**Tricin synthase 2 (ROMT-17) in Oryza sativa**

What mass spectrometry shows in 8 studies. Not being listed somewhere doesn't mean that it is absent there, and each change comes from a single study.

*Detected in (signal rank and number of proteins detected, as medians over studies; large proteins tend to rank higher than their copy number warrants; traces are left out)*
• seed; rank 540 of 6000 (1 study)
• leaf; rank 800 of 6800 (6 studies, 180 to 2300)
• shoot; rank 720 of 4300 (1 study)
• shoot (Oryza sativa with Rhizoctonia solani); rank 760 of 4300 (1 study)
• seedling; rank 1100 of 4200 (1 study)
• leaf (Oryza sativa with Magnaporthe oryzae); rank 920 of 2300 (1 study)

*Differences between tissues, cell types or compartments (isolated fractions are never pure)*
• seed vs leaf — Oryza sativa — 1.6-fold higher (n=3)